Title: Danio rerio NHL repeat-containing 2 (nhlrc2)

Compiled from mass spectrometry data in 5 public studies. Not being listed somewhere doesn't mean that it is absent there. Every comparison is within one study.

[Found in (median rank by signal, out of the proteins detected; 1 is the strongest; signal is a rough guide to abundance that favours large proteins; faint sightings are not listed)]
• ventricle: no. 1600 of 5000 (1 study)
• atrium: no. 1800 of 5300 (1 study)
• embryo: no. 2300 of 7700 (1 study)
• sperm: no. 2300 of 4700 (1 study)
• larval trunk: no. 3600 of 5700 (1 study)
• larva: no. 3800 of 6000 (1 study)